Homo sapiens THAP1 THAP domain-containing protein 1 [Q9NVV9]

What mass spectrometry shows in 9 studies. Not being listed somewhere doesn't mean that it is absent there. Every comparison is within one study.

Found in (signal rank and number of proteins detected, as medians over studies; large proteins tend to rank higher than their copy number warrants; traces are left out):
* tumor interstitial fluid: rank 770 of 2200 (1 study)
* SEM cells: rank 5500 of 8100 (1 study)

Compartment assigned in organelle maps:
* nucleus: NCI-H2009 cells, NCI-H727 cells
* nucleosol: HCC827 cells
* cytosol, including cytoskeleton (UniProt gives nucleus and nucleoplasm): HCC827 cells
* high-density nucleosol, including ribosome: MCF7 cells

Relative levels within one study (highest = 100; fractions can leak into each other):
* haematopoietic and lymphoid cancer cell lines 100, endometrium cancer cell lines 56, prostate cancer cell lines 41, autonomic ganglia cancer cell lines 41, down to thyroid cancer cells 17

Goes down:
* primary B cells isolated from human peripheral blood and cultured; EBV infection (2 days) vs uninfected: 1.6-fold (n=3)
* primary B cells isolated from human peripheral blood and cultured; EBV infection (4 days) vs uninfected: 2.9-fold (n=3)
* primary B cells isolated from human peripheral blood and cultured; EBV infection (7 days) vs uninfected: 3-fold (n=3)
* primary B cells isolated from human peripheral blood and cultured; EBV infection (14 days) vs uninfected: 3.1-fold (n=3)
* primary B cells isolated from human peripheral blood and cultured; EBV infection (28 days) vs uninfected: 3.4-fold (n=3)
* human HEK cells with inducible His-tagged AFG3L2; doxycycline-induced AFG3L2 E408Q vs uninduced (DMSO): 2-fold (n=5)
* human iPSC-derived endothelial cells vs human induced pluripotent stem cells; iPSC-derived endothelial cells (day 21) vs undifferentiated iPSCs: 4.5-fold (n=3)

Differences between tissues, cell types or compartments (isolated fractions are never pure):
* Homo sapiens CD4+ T cells; nucleus vs cytosol, resting cells: 9.3-fold higher (n=3)